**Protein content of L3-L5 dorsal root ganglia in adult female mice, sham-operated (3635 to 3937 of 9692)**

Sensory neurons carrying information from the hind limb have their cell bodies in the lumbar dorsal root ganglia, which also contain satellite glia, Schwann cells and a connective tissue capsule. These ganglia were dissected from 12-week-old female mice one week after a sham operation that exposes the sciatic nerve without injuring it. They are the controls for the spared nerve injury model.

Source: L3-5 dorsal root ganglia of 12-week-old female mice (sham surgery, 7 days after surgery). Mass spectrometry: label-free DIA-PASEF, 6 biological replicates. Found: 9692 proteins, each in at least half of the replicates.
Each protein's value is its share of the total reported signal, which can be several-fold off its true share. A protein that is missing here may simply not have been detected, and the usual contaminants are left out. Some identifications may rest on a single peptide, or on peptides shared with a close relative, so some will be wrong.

  Hccs	44 ppm
  Mycbp2	44 ppm
  Mark3	44 ppm
  Arhgap35	44 ppm
  Cert1	44 ppm
  Nudt2	44 ppm
  Carm1	44 ppm
  Dhdh	44 ppm
  Faah	44 ppm
  Trappc12	44 ppm
  Vps35l	44 ppm
  Trip10	44 ppm
  Ctsc	44 ppm
  Srxn1	44 ppm
  Gpc6	44 ppm
  Isca2	44 ppm
  Adgrl3	44 ppm
  Arhgef17	44 ppm
  Mcrip1	44 ppm
  Taco1	44 ppm
  Noa1	44 ppm
  Iqsec1	44 ppm
  Dtymk	44 ppm
  Hacd2	44 ppm
  Tbc1d5	44 ppm
  Cdc5l	44 ppm
  Maged1	44 ppm
  Cygb	44 ppm
  Kctd10	44 ppm
  Slc1a5	44 ppm
  Rigi	44 ppm
  Dock10	44 ppm
  Csnk2a2	44 ppm
  Itga5	44 ppm
  Tnpo2	44 ppm
  Dnajc2	44 ppm
  Slc35f6	44 ppm
  Yipf4	44 ppm
  Ddx42	44 ppm
  Epha2	44 ppm
  Rusf1	43 ppm
  Ythdf3	43 ppm
  Msra	43 ppm
  Sbf2	43 ppm
  Borcs5	43 ppm
  Ppp1r11	43 ppm
  Mul1	43 ppm
  Mrps34	43 ppm
  Kif3c	43 ppm
  Ppp1r10	43 ppm
  Commd7	43 ppm
  Vkorc1l1	43 ppm
  Mansc1	43 ppm, detected in 5 of 6
  Agfg2	43 ppm
  Rabl6	43 ppm
  Nup35	43 ppm
  Mmp14	43 ppm
  Scfd2	43 ppm
  Stk38/Stk38l	43 ppm
  Caskin1	43 ppm
  Stk25	43 ppm
  Gnl2	43 ppm
  Sharpin	43 ppm
  Mycbp	43 ppm
  Gapvd1	43 ppm
  Cog8	43 ppm
  Mrps7	43 ppm
  Steap4	43 ppm
  Crnkl1	43 ppm
  Dhx29	43 ppm
  Znf219	43 ppm
  Nckipsd	43 ppm
  Ccdc25	43 ppm
  Gnpat	43 ppm
  Rad21	43 ppm
  Alox5ap	43 ppm
  Kctd3	43 ppm
  Aars2	43 ppm
  Cdk5rap2	43 ppm
  Rpl32-ps	43 ppm
  Eif5a2	43 ppm
  Nt5c3b	43 ppm
  Aldh3b1	43 ppm
  Ndufaf1	43 ppm
  Rbms3	43 ppm
  Mxra8	43 ppm
  Nmi	43 ppm
  Tp53bp1	43 ppm
  Aamdc	43 ppm
  Trpv2	42 ppm
  Ercc4	42 ppm
  Mfn1	42 ppm
  Stard3nl	42 ppm
  Poglut3	42 ppm
  Trappc2l	42 ppm
  Uck2	42 ppm
  Naa35	42 ppm
  Mybpc2	42 ppm
  Ecsit	42 ppm
  Drap1	42 ppm
  Pnn	42 ppm
  Gap43	42 ppm
  Wdfy2	42 ppm
  Pdp1	42 ppm
  Sts	42 ppm
  Coq8a	42 ppm
  Cdkn2aip	42 ppm
  Bola1	42 ppm
  Abcb7	42 ppm
  Rpa2	42 ppm
  Bcas2	42 ppm
  Ptpn1	42 ppm
  Igbp1	42 ppm
  Slc25a46	42 ppm
  Amfr	42 ppm
  Phf5a	42 ppm
  Gatb	42 ppm
  Prpf38b	42 ppm
  Gfpt1	42 ppm
  Hmgn3	42 ppm
  Clec2l	42 ppm
  Rp2	42 ppm
  Alg5	42 ppm
  Kif13a	42 ppm
  Ret	42 ppm
  Mindy1	42 ppm
  Sugp1	42 ppm
  Snx17	42 ppm
  Dpp8	42 ppm
  Araf	42 ppm
  Rmdn1	42 ppm
  Fkbp10	42 ppm
  Dynll2	42 ppm
  Atp11a	42 ppm
  Slc6a11	42 ppm
  Cdc37l1	42 ppm
  Hars2	42 ppm
  Armcx3	42 ppm
  Exoc5	42 ppm
  Celsr3	42 ppm
  Tmem201	42 ppm
  Nhlrc2	42 ppm
  Septin10	42 ppm
  Hdac6	42 ppm
  Spats2	42 ppm
  Tmem115	42 ppm
  Syne3	42 ppm
  Ehbp1	42 ppm
  Crbn	42 ppm
  Triobp	42 ppm
  Lamc3	42 ppm
  Cgnl1	42 ppm
  Igkv6-17	42 ppm
  Sqle	42 ppm
  Stau1	42 ppm
  Trmt5	42 ppm
  Ssrp1	42 ppm
  Brd3/Brd4	42 ppm
  Cttnbp2nl	42 ppm
  Klhl22	42 ppm
  Ppp1r37	42 ppm
  Dpp10/Dpp6	42 ppm
  Kbtbd11	41 ppm
  Ndufv3	41 ppm
  Rbm17	41 ppm
  Scn2b	41 ppm
  Mrps5	41 ppm
  Slc29a1	41 ppm
  Smarcd1	41 ppm
  Peg3	41 ppm
  Phf10	41 ppm
  Dlg2	41 ppm
  Syn2	41 ppm
  Stau2	41 ppm
  Mon2	41 ppm
  Armc8	41 ppm
  Shtn1	41 ppm
  Lgals3bp	41 ppm
  Fcgrt	41 ppm
  Mrpl50	41 ppm
  Dhx57	41 ppm
  Pkp4	41 ppm
  Cox15	41 ppm
  Mrpl46	41 ppm
  Nkiras2	41 ppm
  Tmem38a	41 ppm
  Fam107a	41 ppm
  Mettl26	41 ppm
  Yars2	41 ppm
  Gpr107	41 ppm
  Apc	41 ppm
  Tmem106b	41 ppm
  Gmppb	41 ppm
  Smg7	41 ppm
  Man1b1	41 ppm
  Dpy30	41 ppm
  Parp3	41 ppm
  Gtpbp4	41 ppm
  Mrps21	41 ppm
  Smoc2	41 ppm
  Galnt2	41 ppm
  Sez6l2	41 ppm
  Selenot	41 ppm
  Paf1	41 ppm
  Arxes1/Arxes2	41 ppm
  Rab23	41 ppm
  Kifbp	41 ppm
  Ppef1	41 ppm
  Swap70	41 ppm
  Dpagt1	41 ppm
  Arhgef12	41 ppm
  Slc12a4/Slc12a6	41 ppm
  Arg1	41 ppm, detected in 5 of 6
  Triqk	41 ppm
  Col2a1	41 ppm
  Asb6	41 ppm
  Wdr82	41 ppm
  Prcp	41 ppm
  Itpr2/Itpr3	41 ppm
  Khk	41 ppm
  Mrps11	41 ppm
  Tppp2/Tppp3	41 ppm, detected in 5 of 6
  Lpcat1	41 ppm
  Fetub	41 ppm
  Mast1	40 ppm
  Hmbox1	40 ppm
  Rcor3	40 ppm
  Dennd10	40 ppm
  Mup1/Mup17/Mup2	40 ppm
  Dhps	40 ppm
  Dap3	40 ppm
  Ehmt1	40 ppm
  Rnf40	40 ppm
  Soat1	40 ppm
  Gcdh	40 ppm
  Pdcl3	40 ppm
  Srl	40 ppm, detected in 5 of 6
  Akap2	40 ppm
  Rnf214	40 ppm
  Timp2	40 ppm
  Spryd4	40 ppm
  Gpcpd1	40 ppm
  Maz/Patz1	40 ppm
  Ikbip	40 ppm
  Dpp6	40 ppm
  Myo9b	40 ppm
  Lsp1	40 ppm
  Nrbp1	40 ppm
  Ptpra	40 ppm
  Arhgef4/Arhgef9/Spata13	40 ppm
  Parvb	40 ppm
  Ap3m2	40 ppm
  Pik3c3	40 ppm
  Ctu2	40 ppm
  Pcnt	40 ppm
  Zranb2	40 ppm
  Gstt3	40 ppm
  Cpped1	40 ppm
  Fmo5	40 ppm
  Rem2	40 ppm
  Cdh11	40 ppm
  Nlrx1	40 ppm
  Vac14	40 ppm
  Slc35b3	40 ppm
  Supv3l1	40 ppm
  Tmem63c	40 ppm
  Chm	40 ppm
  Ptprz1	40 ppm
  Cers1	40 ppm
  Nol11	40 ppm
  Ttc3	40 ppm
  Pla2g15	40 ppm
  Nit1	40 ppm
  Ric3	40 ppm
  Ascc1	40 ppm
  Tapt1	40 ppm
  Rela	40 ppm
  Tacc2	40 ppm
  Pcbd2	40 ppm
  Csnk1g2/Csnk1g3	39 ppm
  Cldn11	39 ppm
  Bmp2k	39 ppm
  Rundc3a	39 ppm
  Tomm20	39 ppm
  Trip12	39 ppm
  Plvap	39 ppm
  Trappc11	39 ppm
  Smpd2	39 ppm
  Pfkfb2	39 ppm
  Lactb	39 ppm
  Ube2e1/Ube2e2/Ube2e3	39 ppm
  Cbl	39 ppm
  Lyplal1	39 ppm
  Nudt7	39 ppm
  Glrx	39 ppm
  Zfand6	39 ppm
  Scyl1	39 ppm
  Thoc7	39 ppm
  Prpf3	39 ppm
  Raver1	39 ppm
  Srgap2	39 ppm
  Itga3	39 ppm
  Zw10	39 ppm